Title: Kctd14 (Potassium channel tetramerization domain-containing 14) in Rattus norvegicus

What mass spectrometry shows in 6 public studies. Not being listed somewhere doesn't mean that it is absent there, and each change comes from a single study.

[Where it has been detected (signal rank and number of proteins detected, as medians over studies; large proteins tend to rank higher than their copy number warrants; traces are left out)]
  PC12 cells — rank 1400 of 3700 (2 studies, 480 to 2300)
  cultured neuronal cells — rank 2500 of 6300 (1 study)
  ovary — rank 1600 of 2300 (1 study)
  Sertoli cells — rank 2300 of 4400 (1 study)
  neurointermediate lobe of pituitary — rank 3500 of 7000 (1 study)